**Mus musculus Catspere – Cation channel sperm-associated auxiliary subunit epsilon**

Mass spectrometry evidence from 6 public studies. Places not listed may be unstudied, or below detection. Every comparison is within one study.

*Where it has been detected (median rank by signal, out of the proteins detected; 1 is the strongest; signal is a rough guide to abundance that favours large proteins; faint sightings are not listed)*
- round spermatids; rank 1900 of 7000 (1 study)
- sperm; rank 1500 of 3400 (2 studies, 1200 to 1800)
- testis; rank 3000 of 6800 (2 studies, 2600 to 3300)

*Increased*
- sorted male germ cells from mouse testis | early diplotene vs late pachytene spermatocytes | 5x (n=3)

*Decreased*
- sorted male germ cells from mouse testis | round spermatids vs late diplotene spermatocytes | 2.9x (n=3)
- testis of six-week-old male C57 mice | NHWD870 (4 mg/kg, 3 weeks) vs untreated | 1.6x (n=3)